Title: Compounds identified in dry oolong tea leaves (Camellia sinensis)

Oolong is a partially oxidized tea, made from Camellia sinensis leaves that are oxidized to an intermediate degree between green and black tea. Dry, unbrewed oolong leaves were extracted in ethanol and profiled by reversed-phase LC-MS/MS in positive ion mode. Compounds were named by spectral library matching, with brands pooled.

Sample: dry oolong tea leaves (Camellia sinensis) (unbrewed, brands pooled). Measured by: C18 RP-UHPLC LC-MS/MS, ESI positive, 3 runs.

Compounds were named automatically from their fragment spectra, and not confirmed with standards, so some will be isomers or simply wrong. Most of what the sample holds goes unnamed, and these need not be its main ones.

- Adenine	found in 3 of 3 runs
- Epigallocatechin	found in 3 of 3 runs
- Guanine	found in 3 of 3 runs
- Theobromine	found in 3 of 3 runs

In addition to theobromine and epigallocatechin, the purine bases adenine and guanine were matched in every run. Tea plants build the purine alkaloids theobromine and caffeine from purine nucleotides.